**PF3D7_1459800 – Bax inhibitor 1, putative in Plasmodium falciparum**

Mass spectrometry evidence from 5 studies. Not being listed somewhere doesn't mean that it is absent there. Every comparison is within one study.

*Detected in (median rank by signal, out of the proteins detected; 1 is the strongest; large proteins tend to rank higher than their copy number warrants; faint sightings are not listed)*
- gametocytes: no. 850 of 4700 (1 study)
- cultured cells: no. 850 of 3800 (2 studies, 350 to 1300)
- cultured cells (Plasmodium falciparum with Homo sapiens): no. 1100 of 2500 (1 study)
- asexual blood stage (Plasmodium falciparum with Homo sapiens): no. 2600 of 5900 (1 study)

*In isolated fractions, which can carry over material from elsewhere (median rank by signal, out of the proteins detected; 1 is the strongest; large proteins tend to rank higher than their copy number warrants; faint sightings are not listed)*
- gametocytes, 35-45% sucrose fraction: no. 380 of 1700 (1 study)
- gametocytes, 45-60% sucrose fraction: no. 410 of 1700 (1 study)